Saccharopine dehydrogenase NADP binding domain-containing protein (CHLRE_16g666050v5), Chlamydomonas reinhardtii

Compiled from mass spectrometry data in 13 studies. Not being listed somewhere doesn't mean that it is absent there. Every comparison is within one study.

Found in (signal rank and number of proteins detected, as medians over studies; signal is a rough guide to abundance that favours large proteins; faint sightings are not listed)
• cultured cells: #1200 of 2600 (11 studies, middle half 990 to 1400)

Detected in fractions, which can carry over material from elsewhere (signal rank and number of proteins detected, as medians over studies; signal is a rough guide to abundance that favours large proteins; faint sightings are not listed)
• thylakoids, BN-PAGE gel region: #140 of 820 (1 study)
• cultured cells, membranes: #530 of 1800 (1 study)
• cultured cells, thylakoids: #620 of 2200 (1 study)